**YBX2, Y-box binding protein 2, Sus scrofa**

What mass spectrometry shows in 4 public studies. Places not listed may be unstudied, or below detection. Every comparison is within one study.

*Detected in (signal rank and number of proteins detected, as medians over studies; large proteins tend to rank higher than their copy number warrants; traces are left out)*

* pancreatic ductal organoids [rank 900 of 8300 (1 study)]
* cecum [rank 1100 of 3500 (1 study)]
* stomach pylorus [rank 1400 of 3000 (1 study)]
* ileum [rank 1700 of 3300 (1 study)]
* anterior pituitary cells [rank 3000 of 6400 (1 study)]

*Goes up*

* 6 months vs 0 months old, small-body Lijiang pigs — longissimus dorsi muscle of small-body Lijiang pigs — 6.3-fold (n=3)